**PG 40:3**

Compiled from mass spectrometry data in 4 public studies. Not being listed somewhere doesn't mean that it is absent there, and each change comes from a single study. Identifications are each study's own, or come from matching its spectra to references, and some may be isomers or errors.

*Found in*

* BT-549 cells (Homo sapiens); 1 study
* liver (Mus musculus); 1 study
* RAW264.7 cells (Mus musculus); 1 study
* Neuro2A cells (Mus musculus); 1 study

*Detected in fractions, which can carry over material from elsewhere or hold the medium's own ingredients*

* RAW264.7 cells, dense microsomes (Mus musculus); 1 study
* RAW264.7 cells, mitochondria (Mus musculus); 1 study
* RAW264.7 cells, nucleus (Mus musculus); 1 study
* RAW264.7 cells, plasma membrane (Mus musculus); 1 study

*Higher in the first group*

* aged (112 weeks) vs young (8 weeks), in liver of male C57BL/6J mice: 2.8-fold (n=5)

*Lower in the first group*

* ACSL1 siRNA vs non-targeting siRNA, both with vehicle, in human BT-549 breast cancer cells: 1.6-fold (n=3)